**Schizosaccharomyces pombe utp16, U3 small nucleolar RNA-associated protein 16 [O94259]**

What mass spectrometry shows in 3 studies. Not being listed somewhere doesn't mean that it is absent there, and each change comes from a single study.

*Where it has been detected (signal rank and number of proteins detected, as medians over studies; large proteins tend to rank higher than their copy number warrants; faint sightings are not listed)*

• cultured cells: #2500 of 3600 (1 study)

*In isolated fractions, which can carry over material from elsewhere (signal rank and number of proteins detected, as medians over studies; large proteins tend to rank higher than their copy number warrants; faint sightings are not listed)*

• cultured cells, culture medium: #720 of 2800 (1 study)

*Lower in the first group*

• phosphate-free medium for 4 h vs before starvation — Schizosaccharomyces pombe whole-cell lysates — 1.4×
• phosphate-free medium for 8 h vs before starvation — Schizosaccharomyces pombe whole-cell lysates — 1.6×
• phosphate-free medium for 12 h vs before starvation — Schizosaccharomyces pombe whole-cell lysates — 1.7×
• phosphate-free medium for 24 h vs before starvation — Schizosaccharomyces pombe whole-cell lysates — 1.9×
• phosphate starvation for 12 h vs phosphate-replete medium — culture medium of Schizosaccharomyces pombe cells grown in defined synthetic medium for 12 h — 2× (n=3)